SRK2A – Serine/threonine-protein kinase SRK2A, Arabidopsis thaliana

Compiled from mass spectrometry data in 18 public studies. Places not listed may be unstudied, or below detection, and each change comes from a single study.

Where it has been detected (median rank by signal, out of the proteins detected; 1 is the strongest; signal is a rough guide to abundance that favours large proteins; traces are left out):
root — rank 1900 of 6600 (5 studies, 1200 to 3300)
shoot — rank 1700 of 4400 (3 studies, 1400 to 1800)
leaf — rank 1500 of 3500 (2 studies, 900 to 2200)
seedling — rank 2200 of 5400 (4 studies, 1300 to 3200)
leaf epidermis (Arabidopsis thaliana with Fusarium graminearum) — rank 2100 of 3600 (1 study)
leaf epidermis — rank 2200 of 3700 (1 study)
whole plant — rank 2600 of 4600 (4 studies, 1700 to 4900)
seed — rank 3900 of 7800 (1 study)

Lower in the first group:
seedlings of Arabidopsis thaliana Col-0; 150 mM NaCl for 2 days vs untreated, in Col-0: 3.5x (n=3)
Arabidopsis thaliana Col-0 plants; carbon starvation vs control with carbon: 2.4x (n=4)
Arabidopsis thaliana plants; nitrogen starvation vs control with nitrogen, in atg5 knockout: 2x (n=4)
Arabidopsis thaliana plants; carbon starvation vs control with carbon, in atg8 nine-gene mutant: 2.3x (n=4)

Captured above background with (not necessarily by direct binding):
click-enriched newly synthesized proteins from Arabidopsis thaliana seedlings; AHA-labelled click enrichment vs no-AHA control: quantified only in AHA unstressed (n=4)